## osmE, Osmotically inducible lipoprotein OsmE in Pseudomonas aeruginosa

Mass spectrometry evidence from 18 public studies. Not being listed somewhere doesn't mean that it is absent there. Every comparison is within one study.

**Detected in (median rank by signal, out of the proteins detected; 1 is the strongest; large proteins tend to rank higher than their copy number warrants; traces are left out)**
cultured cells; rank 420 of 2800 (13 studies, middle half 280 to 530)
pellicle biofilm; rank 410 of 1800 (1 study)
cultured cells (Pseudomonas aeruginosa with Pseudomonas phage WCHPA-P1); rank 830 of 3400 (1 study)
cultured cells (Pseudomonas aeruginosa with Pseudomonas phage phiKZ); rank 1300 of 3000 (2 studies, 1200 to 1400)

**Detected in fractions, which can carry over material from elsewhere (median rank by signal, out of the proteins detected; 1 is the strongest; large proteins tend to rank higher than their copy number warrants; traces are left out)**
cultured cells, outer membrane; rank 67 of 490 (1 study)
cultured cells, membranes; rank 100 of 430 (1 study)
cultured cells, extracellular vesicles; rank 230 of 1500 (2 studies, 190 to 280)

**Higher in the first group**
hydrogen peroxide (2 h) vs untreated 2 h control, in Pseudomonas aeruginosa clinical isolate LESB58 grown in cation-adjusted Mueller-Hinton broth: 3.1-fold (n=4)
carbenicillin (4 h) vs untreated 4 h control, in Pseudomonas aeruginosa clinical isolate LESB58 grown in cation-adjusted Mueller-Hinton broth: 6.2-fold (n=4)
hydrogen peroxide (2 h) vs untreated 2 h control, in Pseudomonas aeruginosa clinical isolate LESlike1 grown in cation-adjusted Mueller-Hinton broth: 1.8-fold (n=4)
oxaborole-resistant mutant 5 vs wild type, in Pseudomonas aeruginosa cultured in LB medium to early stationary phase: 2.9-fold (n=4)
oxaborole-resistant mutant 7 vs wild type, in Pseudomonas aeruginosa cultured in LB medium to early stationary phase: 2.9-fold (n=4)
oxaborole-resistant mutant 10 vs wild type, in Pseudomonas aeruginosa cultured in LB medium to early stationary phase: 2.4-fold (n=4)
oxaborole-resistant mutant 11 vs wild type, in Pseudomonas aeruginosa cultured in LB medium to early stationary phase: 2.2-fold (n=4)
10 µM D3 vs DMSO, in Pseudomonas aeruginosa PAO1 cells: 2-fold (n=4)

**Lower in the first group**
nutrient-replete growth vs 48 h nitrogen starvation, in Pseudomonas aeruginosa UCBPP-PA14 cells in MOPS minimal medium: 14-fold (n=4)

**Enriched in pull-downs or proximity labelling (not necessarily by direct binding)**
heme probe IW02 vs DMSO, in probe-labelled, biotin-enriched proteins from Pseudomonas aeruginosa PAO1 cells: 4.8-fold (n=4)